**Effect of continuous white light on the Rhodotorula toruloides proteome during growth on xylose**

Rhodotorula toruloides makes carotenoids, which protect against light-induced oxidative damage. The parental strain was grown in batch bioreactors on xylose under continuous strong white LED light, or under the standard reference conditions without it. Both cultures were sampled at 120 h, in stationary phase under nitrogen limitation.

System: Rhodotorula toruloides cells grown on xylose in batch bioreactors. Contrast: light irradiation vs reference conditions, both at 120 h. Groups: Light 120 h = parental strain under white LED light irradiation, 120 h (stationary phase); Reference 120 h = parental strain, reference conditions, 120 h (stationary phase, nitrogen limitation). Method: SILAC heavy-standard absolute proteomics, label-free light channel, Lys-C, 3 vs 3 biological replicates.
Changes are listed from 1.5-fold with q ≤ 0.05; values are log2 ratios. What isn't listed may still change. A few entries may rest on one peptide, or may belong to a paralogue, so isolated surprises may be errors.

Of 2945 proteins tested, 3 were higher and 1 lower in “Light 120 h” than in “Reference 120 h”.

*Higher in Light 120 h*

| gene | protein name | log2 ratio | same direction in |
| --- | --- | --- | --- |
| RHTO_00290 | Protein rds1 | +1.2 | 3/3 |
| RHTO_06925 | Glycine dehydrogenase | +0.8 | 3/3 |
| RHTO_06480 | Rhodocoxin reductase | +0.7 | 3/3 |

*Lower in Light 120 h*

| gene | protein | log2 ratio | same direction in |
| --- | --- | --- | --- |
| RHTO_00747 | Allergen | -1.0 | 3/3 |

Very few proteins differ between light-exposed and reference cells at this time point. The carotenoid biosynthesis enzymes are not among them.